== Dynamin-like GTPase MGM1, mitochondrial (MGM1) in Saccharomyces cerevisiae ==

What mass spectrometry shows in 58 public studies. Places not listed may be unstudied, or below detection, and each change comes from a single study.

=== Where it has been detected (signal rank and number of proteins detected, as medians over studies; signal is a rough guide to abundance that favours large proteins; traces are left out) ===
- meiotic cells	#1200 of 2600 (1 study)
- cultured cells	#1500 of 3600 (47 studies, middle half 1200 to 1800)

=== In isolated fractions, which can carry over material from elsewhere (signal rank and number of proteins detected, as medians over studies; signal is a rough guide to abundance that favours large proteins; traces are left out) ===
- cultured cells, mitochondria	#330 of 2100 (6 studies, 92 to 820)
- cultured cells, 3,000 g pellet	#930 of 3900 (1 study)
- cultured cells, 1,000 g pellet	#1100 of 3900 (1 study)
- cultured cells, chromatin	#1200 of 4300 (2 studies, 1100 to 1400)

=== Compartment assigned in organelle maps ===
- mitochondrion	yeast cells

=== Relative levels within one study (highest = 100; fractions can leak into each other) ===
- fractions of cultured cells: ER membranes, Rtn1 immunoisolation 100, carbonate-washed membranes 85, crude membranes 74, whole 54
- fractions of cultured cells: 3,000 g pellet 100, 1,000 g pellet 77, 6,000 g pellet 29, 12,000 g pellet 1, down to 24,000 g pellet 1

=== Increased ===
- ethanol vs glucose as carbon source, wild type — Saccharomyces cerevisiae cells — 3.1-fold (n=4)

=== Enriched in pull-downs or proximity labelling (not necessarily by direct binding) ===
- GFP-Sgt1 pull-down vs GFP alone, at 30 °C — anti-GFP pull-downs from Saccharomyces cerevisiae cells expressing GFP or GFP-Sgt1 — 2.4-fold (n=4)
- Mic60-PA pull-down vs untagged wild-type control — Protein A affinity purifications from Saccharomyces cerevisiae mitochondria — 2.6-fold (n=4)
- intermembrane space APEX vs no APEX, wild type — streptavidin pull-downs of biotinylated proteins from isolated mitochondria of Saccharomyces cerevisiae — 35-fold (n=4)